== Saccharomyces cerevisiae FRE7 (Ferric/cupric reductase transmembrane component 7) ==

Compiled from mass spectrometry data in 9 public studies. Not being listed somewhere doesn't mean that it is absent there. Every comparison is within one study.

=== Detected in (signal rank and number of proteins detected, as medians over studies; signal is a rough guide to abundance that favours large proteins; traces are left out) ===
- cultured cells; #2100 of 4400 (5 studies, 1400 to 2800)

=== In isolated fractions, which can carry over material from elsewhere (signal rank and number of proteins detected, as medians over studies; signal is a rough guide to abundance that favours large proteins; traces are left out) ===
- cultured cells, insoluble fraction; #660 of 2800 (1 study)

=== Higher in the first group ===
- ubc4 deletion vs wild type [exponentially growing Saccharomyces cerevisiae W303 cells in YEPD medium at 25 °C]: 1.4x (n=3)

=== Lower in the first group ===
- Zeocin vs untreated, in wild-type cells [chromatin fraction of alpha-factor G1-arrested Saccharomyces cerevisiae cells]: 2.3x (n=3)
- 42 °C for 60 min vs 25 °C, wild type [Saccharomyces cerevisiae cells]: 2x (n=3)
- 37 °C for 60 min vs 25 °C, wild type [Saccharomyces cerevisiae cells]: 1.8x (n=3)
- 37 °C for 60 min vs 25 °C, Hsf1-depleted Msn2/4-deleted cells [Saccharomyces cerevisiae cells]: 1.8x (n=3)
- Hsf1 depletion with Msn2/Msn4 deletion vs wild type, at 42 °C for 60 min [Saccharomyces cerevisiae cells]: quantified only in WT soluble 42C (n=3)
- 2 h recovery vs YPE growth, wild type [Saccharomyces cerevisiae cells]: 2x (n=3)
- rrp6 deletion vs wild type, both naive [Saccharomyces cerevisiae BY4741 rrp6 deletion cells vs Saccharomyces cerevisiae BY4741 wild-type cells]: 1.8x (n=4)
- desiccated and rehydrated soluble fraction vs total lysate [clarified lysate of Saccharomyces cerevisiae BY4742 cells from log-phase culture]: 3.3x (n=3)
- 37 °C vs 23 °C in wild type [mitochondria isolated from Saccharomyces cerevisiae YPH499 cells]: 2.1x (n=4)